**LYVE1 – Lymphatic vessel endothelial hyaluronan receptor 1, Macaca mulatta**

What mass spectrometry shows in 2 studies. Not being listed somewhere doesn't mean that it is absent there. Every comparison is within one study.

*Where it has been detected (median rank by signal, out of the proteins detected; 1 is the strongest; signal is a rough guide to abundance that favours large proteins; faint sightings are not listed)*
• cerebrospinal fluid | rank 330 of 750 (1 study)

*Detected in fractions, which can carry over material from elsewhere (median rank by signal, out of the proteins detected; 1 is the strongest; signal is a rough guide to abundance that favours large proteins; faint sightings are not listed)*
• amniotic fluid, depleted of abundant proteins | rank 310 of 1300 (1 study)

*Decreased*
• gestation day 110 vs day 85 [albumin-depleted amniotic fluid from pregnant rhesus macaques]: 1.5x (n=7)
• gestation day 135 vs day 85 [albumin-depleted amniotic fluid from pregnant rhesus macaques]: 2.1x (n=7)
• gestation day 135 vs day 110 [albumin-depleted amniotic fluid from pregnant rhesus macaques]: 1.4x (n=7)